**FA 15:1**

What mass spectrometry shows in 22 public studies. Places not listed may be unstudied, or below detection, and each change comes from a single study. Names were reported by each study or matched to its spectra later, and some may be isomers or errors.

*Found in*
• blood serum (Mus musculus) — 3 studies
• basal ganglia (Mus musculus) — 2 studies
• cerebellum (Mus musculus) — 2 studies
• cerebral cortex (Mus musculus) — 2 studies
• hippocampus (Mus musculus) — 2 studies
• hypothalamus (Mus musculus) — 2 studies
• medulla (Mus musculus) — 2 studies
• midbrain (Mus musculus) — 2 studies
• olfactory bulb (Mus musculus) — 2 studies
• pons (Mus musculus) — 2 studies
• thalamus (Mus musculus) — 2 studies
• feces (Mus musculus) — 2 studies
• mother bulb (Corydalis yanhusuo) — 1 study
• son bulb (Corydalis yanhusuo) — 1 study
• fruit (Eriobotrya japonica) — 1 study
• jejunum lumen (Homo sapiens) — 1 study
• intestinal lumen (Homo sapiens) — 1 study
• stool (Homo sapiens) — 1 study
• blood serum (Homo sapiens) — 1 study
• feces (Homo sapiens) — 1 study
• brain (Mesocricetus auratus) — 1 study
• juvenile whole animal (Metacarcinus magister) — 1 study
• adrenal gland (Mus musculus) — 1 study
• ear skin (Mus musculus) — 1 study
• small intestine (Mus musculus) — 1 study
• white adipose tissue (Mus musculus) — 1 study
• lung airways (Mus musculus) — 1 study
• blood serum (Mus musculus with Toxoplasma gondii) — 1 study
• heart (Mus musculus) — 1 study
• cecal contents (Mus musculus) — 1 study
• cecal contents (Mus musculus with Tritrichomonas musculis) — 1 study
• feces (Mus musculus with Limosilactobacillus reuteri) — 1 study
• extensor digitorum longus muscle (Mus musculus) — 1 study
• soleus muscle (Mus musculus) — 1 study
• fruit (Prunus armeniaca) — 1 study

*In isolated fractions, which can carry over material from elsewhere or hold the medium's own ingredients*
• egg, lipid extract (Apis mellifera) — 1 study

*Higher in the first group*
• mid-June vs mid-May collection — eggs laid by honey bee queens in field colonies of apiary 1 — 1.6× (n=6)
• DSS plus GOS and L. reuteri vs DSS alone — feces of 8-week-old male C57BL/6 mice — 6.9× (n=6)

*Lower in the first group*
• high-fat diet vs normal diet — serum of 6-week-old female CB-17 SCID mice — 2.4× (n=5)